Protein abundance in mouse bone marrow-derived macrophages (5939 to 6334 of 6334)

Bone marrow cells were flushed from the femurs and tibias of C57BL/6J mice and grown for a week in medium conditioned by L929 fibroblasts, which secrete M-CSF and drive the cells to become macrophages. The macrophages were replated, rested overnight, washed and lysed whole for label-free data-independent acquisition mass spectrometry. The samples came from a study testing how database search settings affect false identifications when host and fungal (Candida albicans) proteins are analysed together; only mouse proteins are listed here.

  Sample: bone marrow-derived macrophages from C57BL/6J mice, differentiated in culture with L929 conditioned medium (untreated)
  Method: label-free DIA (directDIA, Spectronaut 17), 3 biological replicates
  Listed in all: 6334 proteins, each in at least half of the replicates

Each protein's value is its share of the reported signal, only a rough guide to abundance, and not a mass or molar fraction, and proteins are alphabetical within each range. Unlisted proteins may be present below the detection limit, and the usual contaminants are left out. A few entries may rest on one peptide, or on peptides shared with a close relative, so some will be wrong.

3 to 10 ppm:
L-aminoadipate-semialdehyde dehydrogenase-phosphopantetheinyl transferase (Aasdhppt); Adrenocortical dysplasia protein (Acd); Acylphosphatase-2 (Acyp2); AT-rich interactive domain-containing protein 3A (Arid3a); ARL14 effector protein (Arl14ep); Arrestin-C (Arr3); Autophagy-related protein 13 (Atg13); Beta-1,4-galactosyltransferase 5 (B4galt5).
Bromodomain-containing protein 1 (Brd1); Bromodomain-containing protein 8 (Brd8); Fanconi anemia group J protein homolog (Brip1); Protein bassoon (Bsn); Glycoprotein-N-acetylgalactosamine 3-beta-galactosyltransferase 1 (C1galt1); Cytosolic arginine sensor for mTORC1 subunit 2 (Castor2); Coiled-coil domain-containing protein 90B, mitochondrial (Ccdc90b); Coiled-coil domain-containing protein 91 (Ccdc91).
G1/S-specific cyclin-D3 (Ccnd3); Centromere protein C (Cenpc); Centromere protein K (Cenpk); Calcium and integrin-binding protein 1 (Cib1); CDGSH iron-sulfur domain-containing protein 3, mitochondrial (Cisd3); Coatomer subunit zeta-2 (Copz2); Death domain-containing protein CRADD (Cradd); CBP80/20-dependent translation initiation factor (Ctif).
Catenin delta-2 (Ctnnd2); Cystinosin (Ctns); DnaJ homolog subfamily C member 16 (Dnajc16); Protein dpy-30 homolog (Dpy30); Fanconi anemia core complex-associated protein 100 (Faap100); Protein FAM83F (Fam83f); Guanine nucleotide-binding protein subunit alpha-15 (Gna15); Glycerol-3-phosphate acyltransferase 1, mitochondrial (Gpam).
G-protein coupled receptor 143 (Gpr143); GTP-binding protein 10 (Gtpbp10); Protein HIRA (Hira); Hyaluronidase-2 (Hyal2); Insulin-like growth factor-binding protein 4 (Igfbp4); KAT8 regulatory NSL complex subunit 2 (Kansl2); Histone acetyltransferase KAT8 (Kat8); Outer kinetochore KNL1 complex subunit KNL1 (Knl1).
KICSTOR complex protein kaptin (Kptn); Leukocyte receptor cluster member 1 homolog (Leng1); Leucine-zipper-like transcriptional regulator 1 (Lztr1); Myc-associated zinc finger protein (Maz); Microspherule protein 1 (Mcrs1); Mesoderm induction early response protein 1 (Mier1); M-phase phosphoprotein 8 (Mphosph8); Mpv17-like protein 2 (Mpv17l2).
Unconventional myosin-IXa (Myo9a); Nucleus accumbens-associated protein 1 (Nacc1); NADPH-dependent diflavin oxidoreductase 1 (Ndor1); Non-homologous end-joining factor 1 (Nhej1); Magnesium transporter NIPA1 (Nipa1); NLR family CARD domain-containing protein 4 (Nlrc4); 28S rRNA (cytosine-C(5))-methyltransferase (Nsun5); Prolyl 3-hydroxylase OGFOD1 (Ogfod1).
Origin recognition complex subunit 4 (Orc4); High affinity cAMP-specific and IBMX-insensitive 3',5'-cyclic phosphodiesterase 8A (Pde8a); Pyridoxal phosphate phosphatase PHOSPHO2 (Phospho2); PIN2/TERF1-interacting telomerase inhibitor 1 (Pinx1); Protein O-mannose kinase (Pomk); Proline and serine-rich protein 1 (Proser1); Gamma-secretase subunit PEN-2 (Psenen); Polypyrimidine tract-binding protein 2 (Ptbp2).
Peroxisomal membrane protein 4 (Pxmp4); Queuine tRNA-ribosyltransferase accessory subunit 2 (Qtrt2); Rap guanine nucleotide exchange factor 5 (Rapgef5); Ral guanine nucleotide dissociation stimulator-like 1 (Rgl1); Ribosomal protein S6 kinase beta-2 (Rps6kb2); Histone-lysine N-methyltransferase SETD2 (Setd2); Solute carrier family 26 member 6 (Slc26a6); N-lysine methyltransferase SMYD2 (Smyd2).
U11/U12 small nuclear ribonucleoprotein 25 kDa protein (Snrnp25); Alpha-N-acetyl-neuraminyl-2,3-beta-galactosyl-1,3-N-acetyl-galactosaminide alpha-2,6-sialyltransferase (St6galnac4); Transcription initiation factor TFIID subunit 8 (Taf8); Protein O-mannosyl-transferase TMEM260 (Tmem260); Transmembrane protein 70, mitochondrial (Tmem70); Transmembrane protein 94 (Tmem94); Tumor necrosis factor receptor superfamily member 1A (Tnfrsf1a); TP53-regulated inhibitor of apoptosis 1 (Triap1).
Tumor suppressor candidate gene 1 protein homolog (Tusc1); Ubiquitin-conjugating enzyme E2 E2 (Ube2e2); WD repeat-containing protein 20 (Wdr20); Integrator complex assembly factor WDR73 (Wdr73); Zinc finger protein 281 (Znf281); DNA annealing helicase and endonuclease ZRANB3 (Zranb3).

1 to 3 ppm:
ATP-binding cassette sub-family A member 7 (Abca7); ATP-binding cassette sub-family A member 9 (Abca9); Phosphatidylcholine translocator ABCB4 (Abcb4); Tyrosine-protein kinase ABL2 (Abl2); Activity-dependent neuroprotector homeobox protein 2 (Adnp2); AF4/FMR2 family member 4 (Aff4); Arf-GAP with GTPase, ANK repeat and PH domain-containing protein 1 (Agap1); Activating molecule in BECN1-regulated autophagy protein 1 (Ambra1); AMMECR1-like protein (Ammecr1l); Anaphase-promoting complex subunit 11 (Anapc11); Anaphase-promoting complex subunit 15 (Anapc15); Protein angel homolog 2 (Angel2); Ankyrin repeat domain-containing protein 10 (Ankrd10); Apoptosis-resistant E3 ubiquitin protein ligase 1 (Arel1); Armadillo repeat-containing protein 5 (Armc5); Abnormal spindle-like microcephaly-associated protein homolog (Aspm); ATPase family AAA domain-containing protein 5 (Atad5); Plasma membrane calcium-transporting ATPase 4 (Atp2b4); Ataxin-1-like (Atxn1l); Beta-1,3-galactosyltransferase 4 (B3galt4); Beta-1,4-galactosyltransferase 6 (B4galt6); Protein BANP (Banp); 2-oxoisovalerate dehydrogenase subunit beta, mitochondrial (Bckdhb); B-cell CLL/lymphoma 7 protein family member A (Bcl7a); Class E basic helix-loop-helix protein 41 (Bhlhe41); BRD4-interacting chromatin-remodeling complex-associated protein (Bicra).
Bone morphogenetic protein receptor type-2 (Bmpr2); Nuclear nucleic acid-binding protein C1D (C1d); Caspase activity and apoptosis inhibitor 1 (Caap1); Calcium-binding and coiled-coil domain-containing protein 1 (Calcoco1); Calmodulin-regulated spectrin-associated protein 2 (Camsap2); F-actin-uncapping protein LRRC16A (Carmil1); Probable cysteine--tRNA ligase, mitochondrial (Cars2); Coiled-coil domain-containing protein 158 (Ccdc158); Centrosomal protein CCDC61 (Ccdc61); Cyclin-D1-binding protein 1 (Ccndbp1); Hsp90 co-chaperone Cdc37-like 1 (Cdc37l1); CDK5 regulatory subunit-associated protein 2 (Cdk5rap2); Cyclin-dependent kinase inhibitor 1B (Cdkn1b); DNA replication factor Cdt1 (Cdt1); Centrosomal protein of 128 kDa (Cep128); Centrosomal protein of 63 kDa (Cep63); Cingulin-like protein 1 (Cgnl1); Chromosome alignment-maintaining phosphoprotein 1 (Champ1); Cbp/p300-interacting transactivator 2 (Cited2); H(+)/Cl(-) exchange transporter 6 (Clcn6); Claspin (Clspn); CCR4-NOT transcription complex subunit 8 (Cnot8); E3 ubiquitin-protein ligase COP1 (Cop1); Cytoplasmic polyadenylation element-binding protein 3 (Cpeb3/Cpeb2); Cardiolipin synthase (CMP-forming) (Crls1); Casein kinase I isoform gamma-1 (Csnk1g1).
CWF19-like protein 2 (Cwf19l2); C-X-C chemokine receptor type 4 (Cxcr4); mRNA-decapping enzyme 1B (Dcp1b); ATP-dependent RNA helicase DDX55 (Ddx55); DENN domain-containing protein 2D (Dennd2d); DEP domain-containing mTOR-interacting protein (Deptor); Diacylglycerol kinase delta (Dgkd); Dehydrodolichyl diphosphate synthase complex subunit Dhdds (Dhdds); Dynein axonemal heavy chain 12 (Dnah12); Protein DOP1A (Dop1a); Dermatan-sulfate epimerase (Dse); Interleukin-27 subunit beta (Ebi3); Protein EFR3 homolog B (Efr3b); Eukaryotic translation initiation factor 2-alpha kinase 3 (Eif2ak3); ESF1 homolog (Esf1); Steroid hormone receptor ERR1 (Esrra); Protein FAM219A (Fam219a); F-box only protein 5 (Fbxo5); FGGY carbohydrate kinase domain-containing protein (Fggy); FHF complex subunit HOOK-interacting protein 2B (Fhip2b); Fucose mutarotase (Fuom); Polypeptide N-acetylgalactosaminyltransferase 10 (Galnt10); Guanylate-binding protein 5 (Gbp5); GDP-D-glucose phosphorylase 1 (Gdpgp1); Gem-associated protein 8 (Gemin8); Flap endonuclease GEN homolog 1 (Gen1).
GON-4-like protein (Gon4l); Gamma-secretase-activating protein (Gsap); General transcription factor IIH subunit 1 (Gtf2h1); Intracellular hyaluronan-binding protein 4 (Habp4); 2-hydroxyacyl-CoA lyase 1 (Hacl1); Polyamine deacetylase HDAC10 (Hdac10); Probable helicase with zinc finger domain (Helz); E3 ubiquitin-protein ligase HERC2 (Herc2); Homocysteine-responsive endoplasmic reticulum-resident ubiquitin-like domain member 2 protein (Herpud2); H2.0-like homeobox protein (Hlx); 15-hydroxyprostaglandin dehydrogenase [NAD(+)] (Hpgd); 3 beta-hydroxysteroid dehydrogenase type 7 (Hsd3b7); Probable gluconokinase (Idnk); Interleukin-6 receptor subunit alpha (Il6ra); Inhibitor of growth protein 1 (Ing1); INO80 complex subunit C (Ino80c); Type II inositol 3,4-bisphosphate 4-phosphatase (Inpp4b); Insulin receptor (Insr); Interleukin-1 receptor-associated kinase 1 (Irak1); Interferon regulatory factor 7 (Irf7); Integrin beta-1-binding protein 1 (Itgb1bp1); Inositol 1,4,5-trisphosphate-gated calcium channel ITPR1 (Itpr1); Inositol 1,4,5-trisphosphate receptor-interacting protein (Itprip); Inositol 1,4,5-trisphosphate receptor-interacting protein-like 1 (Itpripl1); KATNB1-like protein 1 (Katnbl1); Kinesin-like protein KIF14 (Kif14).
Kinesin-like protein KIF21B (Kif21b); Kinesin-like protein KIFC3 (Kifc3); Kelch domain-containing protein 10 (Klhdc10); Kelch-like protein 11 (Klhl11); Histone-lysine N-methyltransferase 2D (Kmt2d); Keratin, type I cytoskeletal 19 (Krt19); KxDL motif-containing protein 1 (Kxd1); Lipid droplet assembly factor 1 (Ldaf1); Protein LSM14 homolog B (Lsm14b); MAD2L1-binding protein (Mad2l1bp); Melanoma-associated antigen D1 (Maged1); Protein MANBAL (Manbal); Mitogen-activated protein kinase kinase kinase 1 (Map3k1); Mitogen-activated protein kinase kinase kinase 6 (Map3k6); Mitogen-activated protein kinase-binding protein 1 (Mapkbp1); Mediator of RNA polymerase II transcription subunit 7 (Med7); Meteorin-like protein (Metrnl); [F-actin]-monooxygenase MICAL2 (Mical2); Mitochondrial intermediate peptidase (Mipep); Max-like protein X (Mlx); Max-binding protein MNT (Mnt); Small ribosomal subunit protein bS18m (Mrps18c); Myosin light chain 6B (Myl6b); Unconventional myosin-X (Myo10); NEDD4-binding protein 1 (N4bp1); NEDD4-binding protein 2-like 1 (N4bp2l1).
H/ACA ribonucleoprotein complex non-core subunit NAF1 (Naf1); Alpha/beta-tubulin-N-acetyltransferase 9 (Nat9); Endonuclease 8-like 3 (Neil3); Neuralized-like protein 2 (Neurl2); E3 ubiquitin-protein ligase NEURL3 (Neurl3); Neutrophilic granule protein (Ngp); Ninein (Nin); Nitric oxide-associated protein 1 (Noa1); Nucleolar protein 8 (Nol8); Protein NPAT (Npat); Nuclear exosome regulator NRDE2 (Nrde2); Non-structural maintenance of chromosomes element 1 homolog (Nsmce1); NAD(P)H pyrophosphatase NUDT13, mitochondrial (Nudt13); Dehydrodolichyl diphosphate synthase complex subunit Nus1 (Nus1); Calcium release-activated calcium channel protein 1 (Orai1); PALM2-AKAP2 fusion protein (Pakap); Progestin and adipoQ receptor family member 4 (Paqr4); Protein-L-isoaspartate O-methyltransferase domain-containing protein 1 (Pcmtd1); Pecanex-like protein 3 (Pcnx3); 3',5'-cyclic-AMP phosphodiesterase 4A (Pde4a); Peroxisomal membrane protein PEX13 (Pex13); Protein-glucosylgalactosylhydroxylysine glucosidase (Pgghg); PHD finger protein 10 (Phf10); Phytanoyl-CoA dioxygenase, peroxisomal (Phyh); Phosphatidylinositol 4-kinase type 2-beta (Pi4k2b); GPI ethanolamine phosphate transferase 3, catalytic subunit (Pigo).
Phosphatidylinositol N-acetylglucosaminyltransferase subunit Q (Pigq); Polycystin-2 (Pkd2); Phospholipase D2 (Pld2); Pogo transposable element with ZNF domain (Pogz); DNA-directed RNA polymerase II subunit GRINL1A (Polr2m); Apoptosis-stimulating of p53 protein 1 (Ppp1r13b); Protein phosphatase 1 regulatory subunit 35 (Ppp1r35); 5'-AMP-activated protein kinase subunit gamma-2 (Prkag2); DNA-dependent protein kinase catalytic subunit (Prkdc); Endothelial protein C receptor (Procr); Pseudouridylate synthase PUS7L (Pus7l); UPF0489 protein C5orf22 homolog (Q8BGC1); UPF0598 protein C8orf82 homolog (Q8VE95); Ashwin (Q922M7); Ras-related protein Rab-28 (Rab28); Cell cycle checkpoint protein RAD17 (Rad17); RPA-related protein RADX (Radx); RB1-inducible coiled-coil protein 1 (Rb1cc1); Ribosomal biogenesis factor (Rbis); RCC1 and BTB domain-containing protein 1 (Rcbtb1); Arginine-glutamic acid dipeptide repeats protein (Rere); Regulatory factor X-associated protein (Rfxap); Regulator of G-protein signaling 2 (Rgs2); Guanine nucleotide exchange factor subunit RIC1 (Ric1); Rab-interacting lysosomal protein (Rilp); Rho family-interacting cell polarization regulator 1 (Ripor1).
E3 ubiquitin-protein ligase RNFT1 (Rnft1); Ribosomal protein S6 kinase delta-1 (Rps6kc1); RNA pseudouridylate synthase domain-containing protein 1 (Rpusd1); Ribonucleoside-diphosphate reductase subunit M2 B (Rrm2b); Reticulon-1 (Rtn1); AP-4 complex accessory subunit RUSC1 (Rusc1); Sacsin (Sacs); Spindle assembly abnormal protein 6 homolog (Sass6); Sterol regulatory element-binding protein cleavage-activating protein (Scap); Scavenger receptor class F member 1 (Scarf1); Secernin-2 (Scrn2); SAGA-associated factor 29 (Sgf29); Shugoshin 2A (Sgo2a); SH3 domain-binding protein 5 (Sh3bp5); Sedoheptulokinase (Shpk); SKA complex subunit 2 (Ska2); Solute carrier family 12 member 2 (Slc12a2); Mitochondrial sodium/calcium exchanger protein (Slc8b1); Small integral membrane protein 11 (Smim11); Survival motor neuron protein (Smn1); Snurportin-1 (Snupn); Ankyrin repeat domain-containing protein SOWAHC (Sowahc); Serum response factor-binding protein 1 (Srfbp1); SLIT-ROBO Rho GTPase-activating protein 3 (Srgap3); Suppressor of tumorigenicity 7 protein (St7); Surfeit locus protein 2 (Surf2).
Transcription initiation factor TFIID subunit 5 (Taf5); Tyrosyl-DNA phosphodiesterase 1 (Tdp1); Poly(A) RNA polymerase GLD2 (Tent2); Terminal nucleotidyltransferase 4B (Tent4b); Thrombomodulin (Thbd); TIR domain-containing adapter molecule 2 (Ticam2); Transmembrane protein 237 (Tmem237); Mechanosensitive cation channel TMEM63B (Tmem63b); Trinucleotide repeat-containing gene 6A protein (Tnrc6a); Protein-tyrosine sulfotransferase 1 (Tpst1); E3 ubiquitin ligase TRAF3IP2 (Traf3ip2); E3 ubiquitin-protein ligase Trim36 (Trim36); tRNA methyltransferase 10 homolog A (Trmt10a); Zinc finger transcription factor Trps1 (Trps1); Tetratricopeptide repeat protein 17 (Ttc17); TELO2-interacting protein 1 homolog (Tti1); Putative mitochondrial transporter UCP3 (Ucp3/Ucp2); Guanine nucleotide exchange factor VAV2 (Vav2); Actin nucleation-promoting factor WASL (Wasl); WD repeat-containing protein 47 (Wdr47); WD repeat domain-containing protein 83 (Wdr83); Bifunctional 3'-5' exonuclease/ATP-dependent helicase WRN (Wrn); E3 ubiquitin-protein ligase XIAP (Xiap); YY1-associated factor 2 (Yaf2); Zinc finger CCCH domain-containing protein 3 (Zc3h3); Zinc finger CCHC-type and RNA-binding motif-containing protein 1 (Zcrb1).
Protein zer-1 homolog (Zer1); AN1-type zinc finger protein 5 (Zfand5); Zinc finger protein with KRAB and SCAN domains 3 (Zkscan3); Zinc finger MYM-type protein 2 (Zmym2); Zinc finger protein 24 (Znf24); Zinc finger protein 318 (Znf318); Zinc finger protein 668 (Znf668); Zinc finger protein 787 (Znf787).

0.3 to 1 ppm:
Zinc finger protein AEBP2 (Aebp2); Aprataxin and PNK-like factor (Aplf); Ubiquitin carboxyl-terminal hydrolase BAP1 (Bap1); C2 domain-containing protein 5 (C2cd5); Coiled-coil domain-containing protein 127 (Ccdc127); Cyclin-C (Ccnc); Centromere protein U (Cenpu); Centrosomal protein of 152 kDa (Cep152); Leydig cell tumor 10 kDa protein homolog (D8Ertd738e); Probable ATP-dependent RNA helicase DHX34 (Dhx34); Divergent protein kinase domain 1A (Dipk1a); EH domain-binding protein 1 (Ehbp1); Splicing factor ESS-2 homolog (Ess2); Beta-1,3-galactosyl-O-glycosyl-glycoprotein beta-1,6-N-acetylglucosaminyltransferase (Gcnt1); G patch domain-containing protein 8 (Gpatch8); BLOC-3 complex member HPS1 (Hps1); Basement membrane-specific heparan sulfate proteoglycan core protein (Hspg2); Inositol 1,4,5-trisphosphate-gated calcium channel ITPR2 (Itpr2); Low-density lipoprotein receptor-related protein 6 (Lrp6); C-Jun-amino-terminal kinase-interacting protein 3 (Mapk8ip3); MAPK regulated corepressor interacting protein 2 (Mcrip2); Mediator of RNA polymerase II transcription subunit 31 (Med31); Mediator of RNA polymerase II transcription subunit 6 (Med6); MAX gene-associated protein (Mga); Bifunctional heparan sulfate N-deacetylase/N-sulfotransferase 2 (Ndst2); Arginine-hydroxylase NDUFAF5, mitochondrial (Ndufaf5).
Oxidoreductase NAD-binding domain-containing protein 1 (Oxnad1); cGMP-dependent 3',5'-cyclic phosphodiesterase (Pde2a); Peroxisome biogenesis factor 10 (Pex10); Peroxisomal ATPase PEX6 (Pex6); E3 ubiquitin-protein ligase Praja-2 (Pja2); Phospholipid phosphatase 1 (Plpp1); Uncharacterized protein C1orf50 homolog (Q5EBG8); Uncharacterized protein C1orf21 homolog (Q8K207); RNA-binding motif, single-stranded-interacting protein 2 (Rbms2); Retinol dehydrogenase 12 (Rdh12); Rapamycin-insensitive companion of mTOR (Rictor); E3 ubiquitin-protein ligase RNF216 (Rnf216); SH3 domain-binding protein 5-like (Sh3bp5l); Monocarboxylate transporter 2 (Slc16a7); Sodium-dependent phosphate transporter 1 (Slc20a1); Nucleotide sugar transporter SLC35D1 (Slc35d1); Spermine oxidase (Smox); Serine racemase (Srr); Protein phosphatase Slingshot homolog 2 (Ssh2); Nesprin-2 (Syne2); TBC1 domain family member 4 (Tbc1d4); Alpha-globin transcription factor CP2 (Tfcp2); DNA topoisomerase 2-binding protein 1 (Topbp1); Tetraspanin-13 (Tspan13); Transcription termination factor 1 (Ttf1); Gamma-tubulin complex component 5 (Tubgcp5).
WAS/WASL-interacting protein family member 2 (Wipf2); AN1-type zinc finger protein 3 (Zfand3); E3 ubiquitin-protein ligase ZFP91 (Zfp91); Zinc finger protein 280C (Znf280c).

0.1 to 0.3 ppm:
Amyloid-beta A4 precursor protein-binding family A member 1 (Apba1); Adenomatous polyposis coli protein (Apc); Chondroitin sulfate synthase 1 (Chsy1); Consortin (Cnst); FERM domain-containing protein 6 (Frmd6); Protein Jumonji (Jarid2); Mis18-binding protein 1 (Mis18bp1); Shiftless antiviral inhibitor of ribosomal frameshifting protein homolog (Shfl); Transcription elongation factor A protein-like 8 (Tceal8); TELO2-interacting protein 2 (Tti2); Ubiquitin carboxyl-terminal hydrolase 36 (Usp36); Zinc finger protein 516 (Znf516).